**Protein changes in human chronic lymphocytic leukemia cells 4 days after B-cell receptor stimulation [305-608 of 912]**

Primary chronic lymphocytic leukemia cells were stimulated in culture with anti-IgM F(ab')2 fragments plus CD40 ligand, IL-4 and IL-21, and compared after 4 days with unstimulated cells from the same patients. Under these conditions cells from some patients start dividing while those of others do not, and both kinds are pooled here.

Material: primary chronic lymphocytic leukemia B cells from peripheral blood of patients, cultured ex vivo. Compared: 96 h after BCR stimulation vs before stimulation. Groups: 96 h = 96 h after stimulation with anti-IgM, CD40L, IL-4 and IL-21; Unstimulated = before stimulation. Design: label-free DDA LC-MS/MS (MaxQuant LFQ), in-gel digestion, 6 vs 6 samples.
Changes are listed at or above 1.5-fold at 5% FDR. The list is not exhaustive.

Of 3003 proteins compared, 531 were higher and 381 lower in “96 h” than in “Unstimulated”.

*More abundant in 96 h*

| gene | accession | name | fold change | replicates agreeing |
| --- | --- | --- | --- | --- |
| SLC25A19 | Q9HC21 | Mitochondrial thiamine pyrophosphate carrier | 2.8-fold | 6/6 |
| HAAO | P46952 | 3-hydroxyanthranilate 3,4-dioxygenase | 2.8-fold | 3/3 |
| IPO9 | Q96P70 | Importin-9 | 2.8-fold | 6/6 |
| FDPS | P14324 | Farnesyl pyrophosphate synthase | 2.8-fold | 6/6 |
| STAT5A | P42229 | Signal transducer and activator of transcription 5A | 2.8-fold | 6/6 |
| GRPEL1 | Q9HAV7 | GrpE protein homolog 1, mitochondrial | 2.8-fold | 6/6 |
| RPL9 | P32969 | Large ribosomal subunit protein uL6 | 2.8-fold | 6/6 |
| PDIA6 | Q15084 | Protein disulfide-isomerase A6 | 2.8-fold | 6/6 |
| TRMT1 | Q9NXH9 | tRNA (guanine(26)-N(2))-dimethyltransferase | 2.8-fold | 5/5 |
| STX12 | Q86Y82 | Syntaxin-12 | 2.8-fold | 6/6 |
| MRPL12 | P52815 | Large ribosomal subunit protein bL12m | 2.7-fold | 4/4 |
| MYO1C | O00159 | Unconventional myosin-Ic | 2.7-fold | 6/6 |
| NPC2 | P61916 | NPC intracellular cholesterol transporter 2 | 2.7-fold | 3/3 |
| INPPL1 | O15357 | Phosphatidylinositol 3,4,5-trisphosphate 5-phosphatase 2 | 2.7-fold | 2/2 |
| XPOT | O43592 | Exportin-T | 2.7-fold | 6/6 |
| GNL3 | Q9BVP2 | Guanine nucleotide-binding protein-like 3 | 2.7-fold | 4/4 |
| IGHM | P01871 | Immunoglobulin heavy constant mu | 2.7-fold | 6/6 |
| RDH11 | Q8TC12 | Retinol dehydrogenase 11 | 2.7-fold | 6/6 |
| BYSL | Q13895 | Bystin | 2.7-fold | 6/6 |
| MRPS34 | P82930 | Small ribosomal subunit protein mS34 | 2.7-fold | 3/3 |
| DERL1 | Q9BUN8 | Derlin-1 | 2.7-fold | 3/3 |
| HSP90B1 | P14625 | Endoplasmin | 2.7-fold | 6/6 |
| NCSTN | Q92542 | Nicastrin | 2.6-fold | 3/3 |
| ELOC | Q15369 | Elongin-C | 2.6-fold | 6/6 |
| MS4A1 | P11836 | B-lymphocyte antigen CD20 | 2.6-fold | 5/6 |
| LPXN | O60711 | Leupaxin | 2.6-fold | 6/6 |
| HSPH1 | Q92598 | Heat shock protein 105 kDa | 2.6-fold | 6/6 |
| HLA-C | P10321 | HLA class I histocompatibility antigen, C alpha chain | 2.6-fold | 4/4 |
| RTN4 | Q9NQC3 | Reticulon-4 | 2.6-fold | 6/6 |
| SRM | P19623 | Spermidine synthase | 2.6-fold | 6/6 |
| CD40 | P25942 | Tumor necrosis factor receptor superfamily member 5 | 2.6-fold | 3/3 |
| DNAJC7 | Q99615 | DnaJ homolog subfamily C member 7 | 2.6-fold | 6/6 |
| TXN | P10599 | Thioredoxin | 2.6-fold | 6/6 |
| RPS26/RPS26P11 | P62854 | Small ribosomal subunit protein eS26 | 2.6-fold | 3/3 |
| SYNGR2 | O43760 | Synaptogyrin-2 | 2.5-fold | 6/6 |
| DDX56 | Q9NY93 | Probable ATP-dependent RNA helicase DDX56 | 2.5-fold | 3/3 |
| ATP2A2 | P16615 | Sarcoplasmic/endoplasmic reticulum calcium ATPase 2 | 2.5-fold | 6/6 |
| DTX3L | Q8TDB6 | E3 ubiquitin-protein ligase DTX3L | 2.5-fold | 5/6 |
| CACYBP | Q9HB71 | Calcyclin-binding protein | 2.5-fold | 6/6 |
| HSPA5 | P11021 | Endoplasmic reticulum chaperone BiP | 2.5-fold | 6/6 |
| SBDS | Q9Y3A5 | Ribosome maturation protein SBDS | 2.5-fold | 5/6 |
| EIF4G1 | Q04637 | Eukaryotic translation initiation factor 4 gamma 1 | 2.5-fold | 6/6 |
| POLDIP2 | Q9Y2S7 | Polymerase delta-interacting protein 2 | 2.5-fold | 6/6 |
| HSP90AB1 | P08238 | Heat shock protein HSP 90-beta | 2.5-fold | 6/6 |
| BSG | P35613 | Basigin | 2.5-fold | 2/2 |
| CARS1 | P49589 | Cysteine--tRNA ligase, cytoplasmic | 2.5-fold | 6/6 |
| CAPRIN1 | Q14444 | Caprin-1 | 2.5-fold | 6/6 |
| EMC2 | Q15006 | ER membrane protein complex subunit 2 | 2.5-fold | 2/2 |
| PSMB6 | P28072 | Proteasome subunit beta type-6 | 2.5-fold | 6/6 |
| BZW2 | Q9Y6E2 | eIF5-mimic protein 1 | 2.4-fold | 5/5 |
| ACAT2 | Q9BWD1 | Acetyl-CoA acetyltransferase, cytosolic | 2.4-fold | 5/6 |
| MCM3 | P25205 | DNA replication licensing factor MCM3 | 2.4-fold | 6/6 |
| ALDH2 | P05091 | Aldehyde dehydrogenase, mitochondrial | 2.4-fold | 4/4 |
| SEC24A | O95486 | Protein transport protein Sec24A | 2.4-fold | 6/6 |
| NFKB2 | Q00653 | Nuclear factor NF-kappa-B p100 subunit | 2.4-fold | 6/6 |
| IMPDH2 | P12268 | Inosine-5'-monophosphate dehydrogenase 2 | 2.4-fold | 6/6 |
| PDCL3 | Q9H2J4 | Phosducin-like protein 3 | 2.4-fold | 6/6 |
| PARP9 | Q8IXQ6 | Protein mono-ADP-ribosyltransferase PARP9 | 2.4-fold | 5/6 |
| ATXN2L | Q8WWM7 | Ataxin-2-like protein | 2.4-fold | 6/6 |
| TBC1D13 | Q9NVG8 | TBC1 domain family member 13 | 2.4-fold | 5/6 |
| CSDE1 | O75534 | Cold shock domain-containing protein E1 | 2.4-fold | 6/6 |
| DHX30 | Q7L2E3 | ATP-dependent RNA helicase DHX30 | 2.4-fold | 6/6 |
| GABARAPL2 | P60520 | Gamma-aminobutyric acid receptor-associated protein-like 2 | 2.4-fold | 6/6 |
| MVP | Q14764 | Major vault protein | 2.4-fold | 6/6 |
| CD44 | P16070 | CD44 antigen | 2.4-fold | 6/6 |
| SRPRB | Q9Y5M8 | Signal recognition particle receptor subunit beta | 2.3-fold | 6/6 |
| MARS1 | P56192 | Methionine--tRNA ligase, cytoplasmic | 2.3-fold | 6/6 |
| MGAT1 | P26572 | Alpha-1,3-mannosyl-glycoprotein 2-beta-N-acetylglucosaminyltransferase | 2.3-fold | 3/3 |
| NUDC | Q9Y266 | Nuclear migration protein nudC | 2.3-fold | 6/6 |
| CARM1 | Q86X55 | Histone-arginine methyltransferase CARM1 | 2.3-fold | 6/6 |
| TBCD | Q9BTW9 | Tubulin-specific chaperone D | 2.3-fold | 4/4 |
| MAN2B1 | O00754 | Lysosomal alpha-mannosidase | 2.3-fold | 6/6 |
| CYB5A | P00167 | Cytochrome b5 | 2.3-fold | 4/4 |
| PPT1 | P50897 | Palmitoyl-protein thioesterase 1 | 2.3-fold | 4/5 |
| MAT2A | P31153 | S-adenosylmethionine synthase isoform type-2 | 2.3-fold | 6/6 |
| TRAP1 | Q12931 | Heat shock protein 75 kDa, mitochondrial | 2.2-fold | 6/6 |
| RAB30 | Q15771 | Ras-related protein Rab-30 | 2.2-fold | 6/6 |
| TARS1 | P26639 | Threonine--tRNA ligase 1, cytoplasmic | 2.2-fold | 6/6 |
| OAT | P04181 | Ornithine aminotransferase, mitochondrial | 2.2-fold | 4/4 |
| ACADVL | P49748 | Very long-chain specific acyl-CoA dehydrogenase, mitochondrial | 2.2-fold | 6/6 |
| EEF1A1/EEF1A1P5 | P68104 | Elongation factor 1-alpha 1 | 2.2-fold | 6/6 |
| EIF4A1 | P60842 | Eukaryotic initiation factor 4A-I | 2.2-fold | 6/6 |
| TRIP10 | Q15642 | Cdc42-interacting protein 4 | 2.2-fold | 5/5 |
| NAMPT | P43490 | Nicotinamide phosphoribosyltransferase | 2.2-fold | 6/6 |
| RAB18 | Q9NP72 | Ras-related protein Rab-18 | 2.2-fold | 3/3 |
| STRAP | Q9Y3F4 | Serine-threonine kinase receptor-associated protein | 2.2-fold | 6/6 |
| STAT5B | P51692 | Signal transducer and activator of transcription 5B | 2.2-fold | 6/6 |
| CHCHD2/CHCHD2P9 | Q9Y6H1 | Coiled-coil-helix-coiled-coil-helix domain-containing protein 2 | 2.2-fold | 6/6 |
| UBXN4 | Q92575 | UBX domain-containing protein 4 | 2.2-fold | 6/6 |
| CHMP4A | Q9BY43 | Charged multivesicular body protein 4a | 2.2-fold | 6/6 |
| PABPC1 | P11940 | Polyadenylate-binding protein 1 | 2.2-fold | 6/6 |
| BASP1 | P80723 | Brain acid soluble protein 1 | 2.2-fold | 4/5 |
| AHSA1 | O95433 | Activator of 90 kDa heat shock protein ATPase homolog 1 | 2.2-fold | 6/6 |
| HAT1 | O14929 | Histone acetyltransferase type B catalytic subunit | 2.2-fold | 6/6 |
| PAICS | P22234 | Bifunctional phosphoribosylaminoimidazole carboxylase/phosphoribosylaminoimidazole succinocarboxamide synthetase | 2.1-fold | 6/6 |
| GM2A | P17900 | Ganglioside GM2 activator | 2.1-fold | 5/6 |
| SCP2 | P22307 | Sterol carrier protein 2 | 2.1-fold | 6/6 |
| SH3GL1 | Q99961 | Endophilin-A2 | 2.1-fold | 4/4 |
| TSG101 | Q99816 | Tumor susceptibility gene 101 protein | 2.1-fold | 6/6 |
| ECPAS | Q5VYK3 | Proteasome adapter and scaffold protein ECM29 | 2.1-fold | 6/6 |
| DAP3 | P51398 | Small ribosomal subunit protein mS29 | 2.1-fold | 6/6 |
| PSME3 | P61289 | Proteasome activator complex subunit 3 | 2.1-fold | 6/6 |
| RPLP2 | P05387 | Large ribosomal subunit protein P2 | 2.1-fold | 6/6 |
| IRF2BP2 | Q7Z5L9 | Interferon regulatory factor 2-binding protein 2 | 2.1-fold | 6/6 |
| TAGLN2 | P37802 | Transgelin-2 | 2.1-fold | 6/6 |
| SNRPD1 | P62314 | Small nuclear ribonucleoprotein Sm D1 | 2.1-fold | 6/6 |
| G3BP1 | Q13283 | Ras GTPase-activating protein-binding protein 1 | 2.1-fold | 6/6 |
| CD48 | P09326 | CD48 antigen | 2.1-fold | 5/5 |
| IGKC | P01834 | Immunoglobulin kappa constant | 2.1-fold | 5/5 |
| EIF5A/EIF5AL1/EIF5A2 | P63241 | Eukaryotic translation initiation factor 5A-1 | 2.1-fold | 6/6 |
| RPS17 | P08708 | Small ribosomal subunit protein eS17 | 2.1-fold | 6/6 |
| TTC1 | Q99614 | Tetratricopeptide repeat protein 1 | 2.1-fold | 6/6 |
| NOL6 | Q9H6R4 | Nucleolar protein 6 | 2.1-fold | 6/6 |
| CDK2 | P24941 | Cyclin-dependent kinase 2 | 2.1-fold | 6/6 |
| GMPPA | Q96IJ6 | Mannose-1-phosphate guanylyltransferase regulatory subunit alpha | 2.1-fold | 6/6 |
| UBAP2L | Q14157 | Ubiquitin-associated protein 2-like | 2.1-fold | 6/6 |
| CTSD | P07339 | Cathepsin D | 2.1-fold | 6/6 |
| SEC23B | Q15437 | Protein transport protein Sec23B | 2-fold | 6/6 |
| LDHA | P00338 | L-lactate dehydrogenase A chain | 2-fold | 6/6 |
| PTPRE | P23469 | Receptor-type tyrosine-protein phosphatase epsilon | 2-fold | 6/6 |
| MCM5 | P33992 | DNA replication licensing factor MCM5 | 2-fold | 5/6 |
| SRPRA | P08240 | Signal recognition particle receptor subunit alpha | 2-fold | 6/6 |
| STAU1 | O95793 | Double-stranded RNA-binding protein Staufen homolog 1 | 2-fold | 4/4 |
| RPL23 | P62829 | Large ribosomal subunit protein uL14 | 2-fold | 6/6 |
| CLPTM1 | O96005 | Putative lipid scramblase CLPTM1 | 2-fold | 5/5 |
| SNX8 | Q9Y5X2 | Sorting nexin-8 | 2-fold | 6/6 |
| MRPL28 | Q13084 | Large ribosomal subunit protein bL28m | 2-fold | 4/4 |
| TAP2 | Q03519 | Antigen peptide transporter 2 | 2-fold | 6/6 |
| RAB35 | Q15286 | Ras-related protein Rab-35 | 2-fold | 6/6 |
| ACSL1 | P33121 | Long-chain-fatty-acid--CoA ligase 1 | 2-fold | 6/6 |
| BOP1 | Q14137 | Ribosome biogenesis protein BOP1 | 2-fold | 6/6 |
| P4HB | P07237 | Protein disulfide-isomerase | 2-fold | 6/6 |
| MPHOSPH10 | O00566 | U3 small nucleolar ribonucleoprotein protein MPP10 | 2-fold | 5/5 |
| PRMT1 | Q99873 | Protein arginine N-methyltransferase 1 | 2-fold | 6/6 |
| NACA | Q13765 | Nascent polypeptide-associated complex subunit alpha | 2-fold | 6/6 |
| IFI35 | P80217 | Interferon-induced 35 kDa protein | 2-fold | 6/6 |
| SP110 | Q9HB58 | Sp110 nuclear body protein | 2-fold | 6/6 |
| KPNA6 | O60684 | Importin subunit alpha-7 | 2-fold | 6/6 |
| LARS1 | Q9P2J5 | Leucine--tRNA ligase, cytoplasmic | 2-fold | 6/6 |
| FERMT3 | Q86UX7 | Fermitin family homolog 3 | 2-fold | 6/6 |
| DCTPP1 | Q9H773 | dCTP pyrophosphatase 1 | 2-fold | 6/6 |
| RCL1 | Q9Y2P8 | RNA 3'-terminal phosphate cyclase-like protein | 2-fold | 6/6 |
| GFM1 | Q96RP9 | Elongation factor G, mitochondrial | 2-fold | 6/6 |
| SCAMP3 | O14828 | Secretory carrier-associated membrane protein 3 | 2-fold | 6/6 |
| WDR3 | Q9UNX4 | WD repeat-containing protein 3 | 2-fold | 6/6 |
| CALR | P27797 | Calreticulin | 1.9-fold | 6/6 |
| ELOB | Q15370 | Elongin-B | 1.9-fold | 6/6 |
| NOLC1 | Q14978 | Nucleolar and coiled-body phosphoprotein 1 | 1.9-fold | 6/6 |
| SLIRP | Q9GZT3 | SRA stem-loop-interacting RNA-binding protein, mitochondrial | 1.9-fold | 6/6 |
| RPS7 | P62081 | Small ribosomal subunit protein eS7 | 1.9-fold | 6/6 |
| MTA2 | O94776 | Metastasis-associated protein MTA2 | 1.9-fold | 6/6 |
| GCDH | Q92947 | Glutaryl-CoA dehydrogenase, mitochondrial | 1.9-fold | 4/4 |

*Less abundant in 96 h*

| gene name | accession | name | fold change | replicates agreeing |
| --- | --- | --- | --- | --- |
| ABR | Q12979 | Active breakpoint cluster region-related protein | 2-fold | 6/6 |
| LANCL1 | O43813 | Glutathione S-transferase LANCL1 | 2-fold | 6/6 |
| PCCB | P05166 | Propionyl-CoA carboxylase beta chain, mitochondrial | 2-fold | 5/5 |
| HMGB1/HMGB1P1 | P09429 | High mobility group protein B1 | 2-fold | 5/6 |
| LYN | P07948 | Tyrosine-protein kinase Lyn | 2-fold | 6/6 |
| CAMK2D | Q13557 | Calcium/calmodulin-dependent protein kinase type II subunit delta | 2-fold | 6/6 |
| EML2 | O95834 | Echinoderm microtubule-associated protein-like 2 | 2-fold | 6/6 |
| CAPN2 | P17655 | Calpain-2 catalytic subunit | 2-fold | 6/6 |
| APOBEC3G | Q9HC16 | DNA dC->dU-editing enzyme APOBEC-3G | 2-fold | 6/6 |
| MAP2K3 | P46734 | Dual specificity mitogen-activated protein kinase kinase 3 | 2-fold | 6/6 |
| EPB41 | P11171 | Protein 4.1 | 2-fold | 6/6 |
| GLO1 | Q04760 | Lactoylglutathione lyase | 2-fold | 6/6 |
| BCL2 | P10415 | Apoptosis regulator Bcl-2 | 2-fold | 6/6 |
| RBMXL1 | Q96E39 | RNA binding motif protein, X-linked-like-1 | 2-fold | 5/5 |
| GSTO1 | P78417 | Glutathione S-transferase omega-1 | 2-fold | 6/6 |
| C11orf54 | Q9H0W9 | Ester hydrolase C11orf54 | 2-fold | 6/6 |
| ATP2A3 | Q93084 | Sarcoplasmic/endoplasmic reticulum calcium ATPase 3 | 2-fold | 6/6 |
| SERPINB8 | P50452 | Serpin B8 | 1.9-fold | 6/6 |
| NRF1 | Q16656 | Nuclear respiratory factor 1 | 1.9-fold | 4/4 |
| DYNLL2 | Q96FJ2 | Dynein light chain 2, cytoplasmic | 1.9-fold | 6/6 |
| ADH5 | P11766 | Alcohol dehydrogenase class-3 | 1.9-fold | 6/6 |
| APEX1 | P27695 | DNA repair nuclease/redox regulator APEX1 | 1.9-fold | 6/6 |
| TSN | Q15631 | Translin | 1.9-fold | 6/6 |
| UBTF | P17480 | Nucleolar transcription factor 1 | 1.9-fold | 6/6 |
| ARID1A | O14497 | AT-rich interactive domain-containing protein 1A | 1.9-fold | 6/6 |
| GSTK1 | Q9Y2Q3 | Glutathione S-transferase kappa 1 | 1.9-fold | 6/6 |
| NAGK | Q9UJ70 | N-acetyl-D-glucosamine kinase | 1.9-fold | 6/6 |
| TRAF3IP3 | Q9Y228 | TRAF3-interacting JNK-activating modulator | 1.9-fold | 6/6 |
| APOBEC3C | Q9NRW3 | DNA dC->dU-editing enzyme APOBEC-3C | 1.9-fold | 6/6 |
| GABPA | Q06546 | GA-binding protein alpha chain | 1.9-fold | 6/6 |
| WDR91 | A4D1P6 | WD repeat-containing protein 91 | 1.9-fold | 6/6 |
| TBC1D1 | Q86TI0 | TBC1 domain family member 1 | 1.9-fold | 5/5 |
| PGM2 | Q96G03 | Phosphopentomutase | 1.9-fold | 6/6 |
| CORO1B | Q9BR76 | Coronin-1B | 1.9-fold | 6/6 |
| TPR | P12270 | Nucleoprotein TPR | 1.9-fold | 6/6 |
| UBLCP1 | Q8WVY7 | Ubiquitin-like domain-containing CTD phosphatase 1 | 1.9-fold | 6/6 |
| NCF1/NCF1B/NCF1C | P14598 | Neutrophil cytosol factor 1 | 1.9-fold | 6/6 |
| PTPRC | P08575 | Receptor-type tyrosine-protein phosphatase C | 1.9-fold | 6/6 |
| GLOD4 | Q9HC38 | Glyoxalase domain-containing protein 4 | 1.9-fold | 6/6 |
| LRCH4 | O75427 | Leucine-rich repeat and calponin homology domain-containing protein 4 | 1.9-fold | 3/3 |
| FBP1 | P09467 | Fructose-1,6-bisphosphatase 1 | 1.9-fold | 5/5 |
| SOD1 | P00441 | Superoxide dismutase [Cu-Zn] | 1.9-fold | 6/6 |
| RRM2B | Q7LG56 | Ribonucleoside-diphosphate reductase subunit M2 B | 1.9-fold | 6/6 |
| ALDH6A1 | Q02252 | Methylmalonate-semialdehyde/malonate-semialdehyde dehydrogenase [acylating], mitochondrial | 1.9-fold | 6/6 |
| SRP9 | P49458 | Signal recognition particle 9 kDa protein | 1.9-fold | 5/5 |
| ITGB1 | P05556 | Integrin beta-1 | 1.9-fold | 6/6 |
| CARD11 | Q9BXL7 | Caspase recruitment domain-containing protein 11 | 1.9-fold | 6/6 |
| IFI16 | Q16666 | Gamma-interferon-inducible protein 16 | 1.9-fold | 5/6 |
| IAH1 | Q2TAA2 | Isoamyl acetate-hydrolyzing esterase 1 homolog | 1.9-fold | 6/6 |
| PDLIM1 | O00151 | PDZ and LIM domain protein 1 | 1.9-fold | 6/6 |
| DGLUCY | Q7Z3D6 | D-glutamate cyclase, mitochondrial | 1.9-fold | 6/6 |
| HDHD2 | Q9H0R4 | Haloacid dehalogenase-like hydrolase domain-containing protein 2 | 1.9-fold | 5/6 |
| SDHD | O14521 | Succinate dehydrogenase [ubiquinone] cytochrome b small subunit, mitochondrial | 1.9-fold | 3/3 |
| MAP3K5 | Q99683 | Mitogen-activated protein kinase kinase kinase 5 | 1.9-fold | 5/5 |
| NUDT3 | O95989 | Diphosphoinositol polyphosphate phosphohydrolase 1 | 1.9-fold | 6/6 |
| BIN2 | Q9UBW5 | Bridging integrator 2 | 1.9-fold | 6/6 |
| PFKL | P17858 | ATP-dependent 6-phosphofructokinase, liver type | 1.9-fold | 6/6 |
| RGS10 | O43665 | Regulator of G-protein signaling 10 | 1.9-fold | 6/6 |
| BCAT2 | O15382 | Branched-chain-amino-acid aminotransferase, mitochondrial | 1.8-fold | 6/6 |
| TP53I3 | Q53FA7 | Quinone oxidoreductase PIG3 | 1.8-fold | 5/5 |
| PAX5 | Q02548 | Paired box protein Pax-5 | 1.8-fold | 6/6 |
| CRYL1 | Q9Y2S2 | Lambda-crystallin homolog | 1.8-fold | 4/4 |
| TXNRD2 | Q9NNW7 | Thioredoxin reductase 2, mitochondrial | 1.8-fold | 6/6 |
| PTER | Q96BW5 | N-acetyltaurine hydrolase | 1.8-fold | 6/6 |
| LMNB1 | P20700 | Lamin-B1 | 1.8-fold | 6/6 |
| CBR4 | Q8N4T8 | 3-oxoacyl-[acyl-carrier-protein] reductase | 1.8-fold | 3/3 |
| PECAM1 | P16284 | Platelet endothelial cell adhesion molecule | 1.8-fold | 5/5 |
| PDCD4 | Q53EL6 | Programmed cell death protein 4 | 1.8-fold | 6/6 |
| ALDH9A1 | P49189 | 4-trimethylaminobutyraldehyde dehydrogenase | 1.8-fold | 6/6 |
| THYN1 | Q9P016 | Thymocyte nuclear protein 1 | 1.8-fold | 6/6 |
| NPEPL1 | Q8NDH3 | Probable aminopeptidase NPEPL1 | 1.8-fold | 5/5 |
| NNT | Q13423 | NAD(P) transhydrogenase, mitochondrial | 1.8-fold | 6/6 |
| SCAF4 | O95104 | SR-related and CTD-associated factor 4 | 1.8-fold | 6/6 |
| APAF1 | O14727 | Apoptotic protease-activating factor 1 | 1.8-fold | 6/6 |
| LSM6 | P62312 | U6 snRNA-associated Sm-like protein LSm6 | 1.8-fold | 6/6 |
| ARHGAP4 | P98171 | Rho GTPase-activating protein 4 | 1.8-fold | 6/6 |
| HSPA1B/HSPA1A | P0DMV9 | Heat shock 70 kDa protein 1B | 1.8-fold | 6/6 |
| METTL14 | Q9HCE5 | N(6)-adenosine-methyltransferase non-catalytic subunit METTL14 | 1.8-fold | 6/6 |
| NT5C | Q8TCD5 | 5'(3')-deoxyribonucleotidase, cytosolic type | 1.8-fold | 6/6 |
| RECQL | P46063 | ATP-dependent DNA helicase Q1 | 1.8-fold | 6/6 |
| RBM15 | Q96T37 | RNA-binding protein 15 | 1.8-fold | 6/6 |
| RFX1 | P22670 | MHC class II regulatory factor RFX1 | 1.8-fold | 5/6 |
| HTATSF1 | O43719 | 17S U2 SnRNP complex component HTATSF1 | 1.8-fold | 5/5 |
| HIBCH | Q6NVY1 | 3-hydroxyisobutyryl-CoA hydrolase, mitochondrial | 1.8-fold | 6/6 |
| SNX18 | Q96RF0 | Sorting nexin-18 | 1.8-fold | 6/6 |
| TSNAX | Q99598 | Translin-associated protein X | 1.8-fold | 6/6 |
| ABHD10 | Q9NUJ1 | Palmitoyl-protein thioesterase ABHD10, mitochondrial | 1.8-fold | 6/6 |
| ERGIC1 | Q969X5 | Endoplasmic reticulum-Golgi intermediate compartment protein 1 | 1.8-fold | 6/6 |
| LMNA | P02545 | Prelamin-A/C | 1.8-fold | 6/6 |
| STRN | O43815 | Striatin | 1.8-fold | 6/6 |
| QNG1 | Q5T6V5 | Queuosine 5'-phosphate N-glycosylase/hydrolase | 1.7-fold | 6/6 |
| LSM2 | Q9Y333 | U6 snRNA-associated Sm-like protein LSm2 | 1.7-fold | 6/6 |
| ELF1 | P32519 | ETS-related transcription factor Elf-1 | 1.7-fold | 6/6 |
| LMNB2 | Q03252 | Lamin-B2 | 1.7-fold | 6/6 |
| KYAT1 | Q16773 | Kynurenine--oxoglutarate transaminase 1 | 1.7-fold | 6/6 |
| DMAC2L | Q99766 | ATP synthase subunit s, mitochondrial | 1.7-fold | 6/6 |
| PURA | Q00577 | Transcriptional activator protein Pur-alpha | 1.7-fold | 6/6 |
| ARHGAP45 | Q92619 | Rho GTPase-activating protein 45 | 1.7-fold | 6/6 |
| RPA3 | P35244 | Replication protein A 14 kDa subunit | 1.7-fold | 6/6 |
| CSK | P41240 | Tyrosine-protein kinase CSK | 1.7-fold | 6/6 |
| CWF19L1 | Q69YN2 | CWF19-like protein 1 | 1.7-fold | 6/6 |
| DEK | P35659 | Protein DEK | 1.7-fold | 6/6 |
| DCPS | Q96C86 | m7GpppX diphosphatase | 1.7-fold | 6/6 |
| THOC5 | Q13769 | THO complex subunit 5 | 1.7-fold | 5/6 |
| NIPSNAP3A | Q9UFN0 | Protein NipSnap homolog 3A | 1.7-fold | 6/6 |
| TBC1D10C | Q8IV04 | Carabin | 1.7-fold | 6/6 |
| COX6C | P09669 | Cytochrome c oxidase subunit 6C | 1.7-fold | 6/6 |
| RPRD1B | Q9NQG5 | Regulation of nuclear pre-mRNA domain-containing protein 1B | 1.7-fold | 6/6 |
| MGMT | P16455 | Methylated-DNA--protein-cysteine methyltransferase | 1.7-fold | 6/6 |
| FGD2 | Q7Z6J4 | FYVE, RhoGEF and PH domain-containing protein 2 | 1.7-fold | 6/6 |
| BMI1/PCGF2 | P35226 | Polycomb complex protein BMI-1 | 1.7-fold | 6/6 |
| NIPSNAP2 | O75323 | Protein NipSnap homolog 2 | 1.7-fold | 6/6 |
| CELF2 | O95319 | CUGBP Elav-like family member 2 | 1.7-fold | 6/6 |
| RPRD2 | Q5VT52 | Regulation of nuclear pre-mRNA domain-containing protein 2 | 1.7-fold | 6/6 |
| DPP7 | Q9UHL4 | Dipeptidyl peptidase 2 | 1.7-fold | 6/6 |
| FN3KRP | Q9HA64 | Ketosamine-3-kinase | 1.7-fold | 6/6 |
| MAVS | Q7Z434 | Mitochondrial antiviral-signaling protein | 1.7-fold | 6/6 |
| GMDS | O60547 | GDP-mannose 4,6 dehydratase | 1.7-fold | 6/6 |
| SLC44A2 | Q8IWA5 | Choline transporter-like protein 2 | 1.7-fold | 4/4 |
| SNX2 | O60749 | Sorting nexin-2 | 1.7-fold | 6/6 |
| GATD3 | P0DPI2 | Glutamine amidotransferase-like class 1 domain-containing protein 3, mitochondrial | 1.7-fold | 6/6 |
| CBX1 | P83916 | Chromobox protein homolog 1 | 1.7-fold | 6/6 |
| SIN3A | Q96ST3 | Paired amphipathic helix protein Sin3a | 1.7-fold | 6/6 |
| GRAP | Q13588 | GRB2-related adapter protein | 1.7-fold | 3/3 |
| PIN4 | Q9Y237 | Peptidyl-prolyl cis-trans isomerase NIMA-interacting 4 | 1.7-fold | 5/6 |
| SMC6 | Q96SB8 | Structural maintenance of chromosomes protein 6 | 1.7-fold | 4/4 |
| TARS3 | A2RTX5 | Threonine--tRNA ligase 2, cytoplasmic | 1.7-fold | 4/4 |
| CAT | P04040 | Catalase | 1.7-fold | 6/6 |
| SART3 | Q15020 | Spliceosome associated factor 3, U4/U6 recycling protein | 1.7-fold | 6/6 |
| CRYZ | Q08257 | Quinone oxidoreductase | 1.7-fold | 6/6 |
| GSR | P00390 | Glutathione reductase, mitochondrial | 1.7-fold | 6/6 |
| ABHD14B | Q96IU4 | Putative protein-lysine deacylase ABHD14B | 1.7-fold | 6/6 |
| SDHA | P31040 | Succinate dehydrogenase [ubiquinone] flavoprotein subunit, mitochondrial | 1.7-fold | 6/6 |
| AGO1 | Q9UL18 | Protein argonaute-1 | 1.7-fold | 6/6 |
| ACAP2 | Q15057 | Arf-GAP with coiled-coil, ANK repeat and PH domain-containing protein 2 | 1.7-fold | 6/6 |
| CDKN2AIP | Q9NXV6 | CDKN2A-interacting protein | 1.7-fold | 6/6 |
| CD2AP | Q9Y5K6 | CD2-associated protein | 1.7-fold | 6/6 |
| VAT1 | Q99536 | Synaptic vesicle membrane protein VAT-1 homolog | 1.6-fold | 6/6 |
| ALDH5A1 | P51649 | Succinate-semialdehyde dehydrogenase, mitochondrial | 1.6-fold | 6/6 |
| SEPTIN6 | Q14141 | Septin-6 | 1.6-fold | 6/6 |
| TOP2B | Q02880 | DNA topoisomerase 2-beta | 1.6-fold | 6/6 |
| COTL1 | Q14019 | Coactosin-like protein | 1.6-fold | 6/6 |
| GSTM1 | P09488 | Glutathione S-transferase Mu 1 | 1.6-fold | 4/4 |
| PPOX | P50336 | Protoporphyrinogen oxidase | 1.6-fold | 6/6 |
| BLVRB | P30043 | Flavin reductase (NADPH) | 1.6-fold | 6/6 |
| STAG2 | Q8N3U4 | Cohesin subunit SA-2 | 1.6-fold | 6/6 |
| AKR7A2 | O43488 | Aflatoxin B1 aldehyde reductase member 2 | 1.6-fold | 6/6 |
| THUMPD1 | Q9NXG2 | THUMP domain-containing protein 1 | 1.6-fold | 6/6 |
| LPP | Q93052 | Lipoma-preferred partner | 1.6-fold | 5/6 |
| HMGCL | P35914 | Hydroxymethylglutaryl-CoA lyase, mitochondrial | 1.6-fold | 6/6 |
| TMPO | P42166 | Lamina-associated polypeptide 2, isoform alpha | 1.6-fold | 6/6 |
| CMAS | Q8NFW8 | N-acylneuraminate cytidylyltransferase | 1.6-fold | 6/6 |